## Mus musculus Lars2, Probable leucine--tRNA ligase, mitochondrial

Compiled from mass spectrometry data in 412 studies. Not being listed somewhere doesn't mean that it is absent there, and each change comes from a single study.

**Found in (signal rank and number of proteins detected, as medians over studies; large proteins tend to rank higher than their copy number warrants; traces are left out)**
- subcutaneous adipose tissue [no. 810 of 8700 (1 study)]
- visceral adipose tissue [no. 850 of 8700 (1 study)]
- kidney tubules [no. 800 of 6100 (2 studies, 660 to 920)]
- hepatoma cells [no. 980 of 8600 (1 study)]
- cardiomyocytes [no. 670 of 3900 (2 studies, 550 to 800)]
- NSC-34 cells [no. 1000 of 6300 (1 study)]
- colon epithelium (Mus musculus with Citrobacter rodentium) [no. 1000 of 6300 (1 study)]
- right ventricle [no. 1000 of 4900 (3 studies, 920 to 1100)]
- left atrium [no. 1100 of 5300 (2 studies, 920 to 1200)]
- colon epithelial cells [no. 1200 of 5800 (4 studies, 1000 to 1900)]
- heart infarct border zone [no. 840 of 2900 (1 study)]
- right atrium [no. 1200 of 5500 (2 studies, 960 to 1500)]
- N9 microglia [no. 1300 of 6300 (1 study)]
- brown adipose tissue [no. 1100 of 4500 (10 studies, middle half 660 to 1500)]
- left ventricle [no. 1200 of 4800 (5 studies, 880 to 1200)]
- intestinal epithelial cells [no. 1500 of 7300 (1 study)]
- Th17 cells [no. 1400 of 6000 (1 study)]
- heart left ventricle [no. 1200 of 4200 (5 studies, 510 to 1500)]
- neural retina [no. 1500 of 6200 (2 studies, 160 to 2900)]
- preCFU-E bone marrow progenitors [no. 1300 of 4400 (1 study)]
- adipose tissue [no. 1600 of 6500 (1 study)]
- sperm [no. 1300 of 4200 (3 studies, 890 to 2200)]
- heart [no. 1300 of 3800 (30 studies, middle half 890 to 1600)]
- diaphragm [no. 1600 of 6100 (1 study)]
- large intestine [no. 1900 of 7300 (1 study)]
- gonadal adipose tissue [no. 1700 of 6400 (1 study)]
- kidney [no. 1600 of 5100 (25 studies, middle half 1400 to 1800)]
- gastric epithelial cells [no. 1500 of 4400 (1 study)]
- sciatic nerve [no. 1900 of 7000 (3 studies, 1700 to 3800)]
- full-grown oocytes [no. 1500 of 4200 (1 study)]
- mini-oocytes [no. 1800 of 6000 (1 study)]
- preMegE bone marrow progenitors [no. 1600 of 4200 (1 study)]
- thalamus [no. 2300 of 8800 (1 study)]
- hepatocytes [no. 2100 of 7100 (2 studies, 1500 to 2700)]
- gastrocnemius muscle [no. 1600 of 4100 (3 studies, 1200 to 2600)]
- cultured hippocampal neurons [no. 1700 of 4400 (1 study)]
- γδT17 cells [no. 2000 of 6100 (1 study)]
- KPK cells [no. 1600 of 3700 (1 study)]
- KP-1 cells [no. 1600 of 3600 (1 study)]
- soleus muscle [no. 1800 of 4900 (4 studies, 1500 to 2000)]
- quadriceps muscle [no. 1800 of 4700 (2 studies, 1600 to 1900)]
- spermatogonia [no. 2000 of 5900 (2 studies, 1800 to 2300)]
- forebrain [no. 2300 of 7600 (1 study)]
- glomeruli [no. 2700 of 9700 (1 study)]
- small intestine epithelium [no. 1900 of 4900 (1 study)]
- dorsal root ganglion [no. 2400 of 7900 (3 studies, 2300 to 2600)]
- lymph node T cells [no. 2300 of 7000 (1 study)]
- ML-1 cells [no. 2300 of 7000 (1 study)]
- round spermatids [no. 2300 of 7000 (1 study)]
- blastocyst [no. 2000 of 5200 (2 studies, 1800 to 2100)]
- spermatocytes [no. 2300 of 7000 (1 study)]
- cortical astrocytes [no. 2200 of 6500 (1 study)]
- skeletal muscle fibers [no. 1200 of 1800 (1 study)]
- skeletal muscle [no. 1800 of 3700 (10 studies, middle half 1600 to 2300)]
- IMG microglial cells [no. 2600 of 7700 (2 studies, 2200 to 3000)]
- cerebral cortex [no. 2500 of 6800 (7 studies, 2100 to 3800)]
- Y1 cells [no. 1800 of 3400 (1 study)]
- small intestine [no. 2400 of 6000 (2 studies, 2200 to 2600)]
- stomach [no. 2700 of 7700 (3 studies, 2000 to 3900)]
- kidney glomerulus [no. 2900 of 8800 (1 study)]
- B16 cells [no. 2300 of 5600 (1 study)]
- intestinal organoids [no. 2300 of 5300 (2 studies, 2100 to 2600)]
- T-cell blasts [no. 2000 of 4100 (1 study)]
- striatum [no. 2400 of 5700 (7 studies, 1800 to 3000)]
- fetal liver HSPCs [no. 2000 of 3800 (1 study)]
- B16-F10 cells [no. 2800 of 7400 (1 study)]
- osteoclasts [no. 1900 of 3500 (1 study)]
- MII oocytes [no. 2400 of 5200 (2 studies, 2300 to 2400)]
- Th2 cells [no. 2800 of 7200 (2 studies, 2600 to 3000)]
- muscle-tendon junction [no. 1900 of 3400 (1 study)]
- Hepa 1-6 cells [no. 2900 of 7800 (1 study)]
- Neuro-2a cells [no. 2800 of 7200 (2 studies, 2400 to 3300)]
- spleen [no. 2900 of 7800 (8 studies, middle half 2500 to 3900)]
- gonadal white adipocytes [no. 2900 of 7600 (1 study)]
- late 2-cell embryo [no. 2400 of 5200 (2 studies, 2200 to 2600)]
- B cells [no. 2800 of 6800 (2 studies, 1400 to 4200)]
- neural stem cells [no. 2700 of 6500 (2 studies, 2600 to 2900)]
- midbrain [no. 2400 of 5100 (1 study)]
- bone marrow [no. 3000 of 7600 (2 studies, 2700 to 3200)]
- muscle [no. 2000 of 3500 (2 studies)]
- late 1-cell embryo [no. 2500 of 5200 (2 studies, 2300 to 2600)]
- pancreatic cancer cells [no. 2900 of 7100 (1 study)]
- brain endothelial cells [no. 2700 of 6400 (2 studies, 2700 to 2800)]
- immortalized bone marrow-derived macrophages [no. 2600 of 5600 (2 studies, 2000 to 3100)]
- RAW264.7 cells [no. 2600 of 5700 (2 studies)]
- nucleus accumbens [no. 2500 of 5400 (1 study)]
- LLC cells [no. 2500 of 5500 (1 study)]
- mixed forebrain culture [no. 2000 of 3300 (1 study)]
- colon [no. 2400 of 4800 (7 studies, 1800 to 3700)]
- submandibular gland [no. 2100 of 3900 (1 study)]
- liver [no. 2500 of 5400 (58 studies, middle half 2400 to 3000)]
- MIN6 cells [no. 3200 of 8300 (1 study)]
- proximal colon [no. 2700 of 5900 (1 study)]
- brain [no. 2700 of 6000 (27 studies, middle half 2400 to 3100)]
- prefrontal cortex [no. 2800 of 6200 (3 studies, 2100 to 3000)]
- primary neurons [no. 3400 of 9200 (1 study)]
- activated splenocytes [no. 2500 of 5000 (1 study)]
- spinal cord stem cell cultures [no. 2500 of 4900 (1 study)]
- blood progenitor cells [no. 3200 of 8300 (1 study)]
- thoracic aorta [no. 3200 of 7900 (1 study)]
- cardiac outflow tract [no. 2800 of 6200 (1 study)]
- intestine [no. 2800 of 6200 (2 studies, 2700 to 3000)]
- LM3 cells [no. 2800 of 5800 (1 study)]
- intestinal crypts [no. 2200 of 3800 (2 studies, 2000 to 2400)]
- preosteoclasts [no. 2700 of 5600 (1 study)]
- J774A.1 cells [no. 2800 of 5900 (1 study)]
- activated B cells [no. 3300 of 7800 (2 studies, 2700 to 3800)]
- tibialis anterior muscle [no. 2000 of 3000 (1 study)]
- GT1-7 cells [no. 2300 of 3700 (1 study)]
- hematopoietic progenitor cells [no. 3000 of 6600 (1 study)]
- Ba/F3 cells [no. 2800 of 5700 (1 study)]
- cortex [no. 3100 of 6700 (1 study)]
- retina [no. 2600 of 4500 (8 studies, middle half 1300 to 2800)]
- glomerulus [no. 2500 of 4200 (3 studies, 1900 to 2600)]
- ovary [no. 3200 of 6900 (2 studies, 2000 to 4400)]
- embryo [no. 2800 of 5400 (2 studies, 2300 to 3400)]
- immortalized macrophages [no. 2700 of 4900 (1 study)]
- distal colon [no. 3000 of 6000 (1 study)]
- pancreas [no. 3400 of 7400 (2 studies, 3000 to 3800)]
- Paneth cells [no. 2700 of 4600 (1 study)]
- sublingual gland [no. 2500 of 3900 (1 study)]
- dentate gyrus [no. 2800 of 4700 (1 study)]
- podocytes [no. 3500 of 7400 (1 study)]
- embryo head [no. 3500 of 7400 (1 study)]
- CD4+ T cells [no. 3500 of 7200 (4 studies, 1900 to 3700)]
- NIH-3T3 cells [no. 3400 of 6800 (3 studies, 3000 to 4100)]
- subcutaneous white adipose tissue [no. 3200 of 6100 (3 studies, 2000 to 4400)]
- Paneth cells (Mus musculus with Salmonella enterica) [no. 2800 of 4600 (1 study)]
- thymus [no. 3700 of 7800 (3 studies, 2200 to 4100)]
- cerebellum [no. 3400 of 6600 (5 studies, 2300 to 3500)]
- hypothalamus [no. 3400 of 6700 (4 studies, 2400 to 3900)]
- cortical neurons [no. 3100 of 5500 (6 studies, 1600 to 3700)]
- ileum [no. 3300 of 6100 (1 study)]
- kidney medullary cells [no. 2800 of 4200 (1 study)]
- hippocampal neurons [no. 3700 of 7300 (2 studies, 3500 to 3800)]
- hippocampus [no. 3100 of 5300 (21 studies, middle half 2400 to 3400)]
- BMA3.1A7 cells [no. 3200 of 5500 (1 study)]
- pancreatic islets [no. 4000 of 8400 (3 studies, 3800 to 4000)]
- Hoxb8-derived macrophages [no. 3100 of 5100 (2 studies, 2800 to 3400)]
- epididymal white adipose tissue [no. 3300 of 5500 (4 studies, 2100 to 4300)]
- aorta [no. 2900 of 4200 (2 studies, 2500 to 3200)]
- glomerular endothelial cells [no. 2800 of 4000 (1 study)]
- bone marrow-derived macrophages [no. 3500 of 6300 (4 studies, 3000 to 4200)]
- cancer-associated fibroblasts [no. 3300 of 5500 (1 study)]
- BV-2 cells [no. 3500 of 6200 (3 studies, 3400 to 3600)]
- bEnd.3 cells [no. 3400 of 5600 (1 study)]
- primary myoblasts [no. 3200 of 5000 (2 studies, 2600 to 3800)]
- paw skin [no. 3800 of 6900 (2 studies, 3500 to 4000)]
- liver sinusoidal endothelial cells [no. 3700 of 6500 (1 study)]
- lung [no. 3900 of 7400 (8 studies, middle half 3000 to 4600)]
- AML cells [no. 3400 of 5600 (1 study)]
- splenic red pulp macrophages [no. 3700 of 6400 (1 study)]
- C2C12 cells [no. 3600 of 6100 (2 studies, 3300 to 3900)]
- muscle stem cells [no. 3900 of 6900 (1 study)]
- forebrain excitatory neurons [no. 3200 of 4700 (1 study)]
- MEF cells [no. 3400 of 5100 (1 study)]
- fibroblasts [no. 4200 of 7900 (1 study)]
- embryonic fibroblasts [no. 4000 of 6900 (10 studies, middle half 3700 to 4200)]
- spinal cord macrophages [no. 4400 of 8400 (1 study)]
- testis [no. 4100 of 7200 (5 studies, 2200 to 4800)]
- T cells [no. 4000 of 6800 (2 studies, 3400 to 4600)]
- embryonic stem cells [no. 4100 of 7200 (7 studies, 1100 to 5200)]
- head [no. 3700 of 5800 (1 study)]
- CD8+ T cells [no. 4000 of 6900 (8 studies, middle half 3700 to 4200)]
- astrocytes [no. 4000 of 6800 (2 studies, 3300 to 4800)]
- pancreatic epithelial cells [no. 3600 of 5400 (1 study)]
- pluripotent stem cells [no. 4200 of 7000 (1 study)]
- spinal cord neural stem cells [no. 3700 of 5400 (1 study)]
- mIMCD3 cells [no. 3800 of 5400 (1 study)]
- lung adenocarcinoma cells [no. 3800 of 5500 (1 study)]
- tenocytes [no. 4000 of 6200 (1 study)]
- neuroblastoma tumor [no. 4700 of 8200 (2 studies, 3500 to 5900)]
- blood myeloid cells [no. 4100 of 6000 (1 study)]
- cultured microglia [no. 4400 of 7000 (1 study)]
- MutuDC cells [no. 4300 of 6400 (1 study)]
- microglia [no. 4500 of 7200 (4 studies, 4100 to 6400)]
- cytotoxic T cells [no. 4300 of 6600 (1 study)]
- somites [no. 4600 of 7500 (1 study)]
- posterior presomitic mesoderm [no. 4600 of 7400 (1 study)]
- femur [no. 4300 of 6200 (1 study)]
- MH22a cells [no. 4400 of 6300 (1 study)]
- anterior presomitic mesoderm [no. 5200 of 7500 (1 study)]

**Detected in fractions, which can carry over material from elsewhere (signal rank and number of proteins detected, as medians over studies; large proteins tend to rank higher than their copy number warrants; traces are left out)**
- brown adipose tissue, mitochondria [no. 320 of 4300 (1 study)]
- heart, mitochondria [no. 280 of 1300 (3 studies, 230 to 290)]
- brown adipocytes, mitochondria [no. 470 of 3200 (1 study)]
- striatum, synaptic mitochondria [no. 280 of 1000 (1 study)]
- kidney, mitochondria [no. 370 of 1600 (1 study)]
- retina, membranes [no. 690 of 4200 (1 study)]
- heart left ventricle, soluble fraction [no. 830 of 5500 (1 study)]
- mesothelial cells, membranes [no. 1000 of 6000 (1 study)]
- heart, membranes [no. 1100 of 4900 (1 study)]
- gastrocnemius muscle, soluble fraction [no. 1100 of 4300 (1 study)]
- hippocampus, synaptosomes [no. 1800 of 8100 (1 study)]
- cerebral cortex, synaptosomes [no. 1600 of 6400 (2 studies, 1400 to 1900)]
- cerebral cortex, synaptoneurosomes [no. 2100 of 8600 (1 study)]
- bone marrow, membranes [no. 2100 of 8500 (1 study)]
- liver, cytoplasm [no. 2000 of 6600 (1 study)]

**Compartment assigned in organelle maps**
- mitochondrion [cortical neurons, primary neurons, kidney, liver, tibialis anterior muscle, E14TG2a cells]

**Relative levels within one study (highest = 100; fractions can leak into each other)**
- kidney 100, brain 51, liver 36
- kidney 100, thymus 16, lung 10, spleen 6
- BV-2 cells 100, cultured microglia 35, microglia 27
- kidney 100, liver 55, brain 52
- heart 100, kidney 49, skeletal muscle 30, gonadal adipose tissue 29, down to lung 13
- sciatic nerve 100, dorsal root ganglion 60, dorsal spinal cord 51, paw skin 33
- fractions of 4T1 cells: blebbisomes 100, motile vesicles 50, 2800 g pellet 26, large extracellular vesicles 13, down to small extracellular vesicles 4

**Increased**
- anti-CD40 + IL-4 (40 h) vs naive [B cells purified from lymph nodes of adult C57BL/6 mice]: 1.8x (n=3)
- anti-IgM + IL-4 (40 h) vs naive [B cells purified from lymph nodes of adult C57BL/6 mice]: 1.7x (n=3)
- COX10 knockout vs wild type [gastrocnemius muscle of adult male mice]: 2.4x (n=3)
- Tfam knockout vs control [Percoll-purified mitochondria from hearts of mice]: 2.1x (n=2)
- Mterf4 knockout vs control [Percoll-purified mitochondria from hearts of mice]: 2.6x (n=4)
- Lrpprc knockout vs control [Percoll-purified mitochondria from hearts of mice]: 1.6x (n=3)
- 4 weeks vs 1 week of age [kidney of C57BL/6J mice]: 1.6x (n=10)
- IMT vs vehicle, both on a high-fat diet [liver tissue of adult male C57BL/6N mice on a high-fat diet]: 1.5x (n=3)
- Ndufs4 knockout vs non-targeting control [allograft tumors of mouse melanoma cells grown in C57BL/6 mice]: 1.4x (n=4)
- postnatal day 15 vs day 10 [oocytes isolated from mouse ovaries]: 2.1x (n=6)
- Mfn2 knockout vs control, at 8 weeks [YFP-high sorted Purkinje neurons of mice]: 2.5x (n=3)
- zygotene vs leptotene spermatocytes [sorted male germ cells from mouse testis]: 1.6x (n=3)
- cold (5 °C) vs thermoneutral (30 °C), 3 weeks [subcutaneous white adipose tissue of male C57BL/6J mice]: 2.4x (n=5)

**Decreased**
- Usp30 knockout vs wild type, IL-2 maintained [in vitro activated cytotoxic T lymphocytes from mouse, maintained in IL-2]: 2.6x (n=4)
- Usp30 knockout vs wild type, both restimulated with anti-CD3 for 4.5 h [in vitro activated cytotoxic T lymphocytes from mouse, maintained in IL-2]: 2.2x (n=4)
- Usp30 knockout vs wild type, both restimulated with anti-CD3 for 4.5 h plus cycloheximide [in vitro activated cytotoxic T lymphocytes from mouse, maintained in IL-2]: 2.4x (n=4)
- heterozygous Chchd10 mutant knock-in vs wild type [heart tissue of mice]: 1.3x (n=4)
- unilateral ureteral obstruction vs sham operation [kidney of adult mice]: 3.8x (n=5)
- postnatal day 5 vs day 2 [oocytes isolated from mouse ovaries]: 3.5x (n=6)

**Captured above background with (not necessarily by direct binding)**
- SSBP1 antibody vs PABPC1 antibody [antibody-guided proximity-labeling pull-downs from mouse RAW264.7 macrophage cells]: 3.5x (n=3)

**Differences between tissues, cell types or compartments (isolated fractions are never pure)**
- MoVes vs small EVs [extracellular vesicles from mouse 4T1 breast cancer cells]: 15x higher (n=3)
- MoVes vs large EVs [extracellular vesicles from mouse 4T1 breast cancer cells]: 3.2x higher (n=3)
- cerebellum vs hippocampus, males [Mus musculus synaptic membranes]: 2.3x lower (n=4)
- kidney vs brain [Mus musculus]: 1.9x higher (n=2)
- kidney vs liver, ZT7 [Mus musculus nuclear extract]: 2.1x higher (n=3)
- kidney vs liver, ZT10 [Mus musculus nuclear extract]: 2.7x higher (n=3)
- liver vs brain [Mus musculus]: 1.4x lower (n=2)
- lung vs kidney [Mus musculus]: 10x lower (n=3)
- right atrium vs right ventricle [heart tissue of mice]: 1.6x lower (n=3)
- TIS vs parental cell lysate [Mus musculus T-cell blasts]: quantified only in CD4 T cells (n=3)
- exosomes vs parental cell lysate [Mus musculus T-cell blasts]: 4.3x lower (n=3)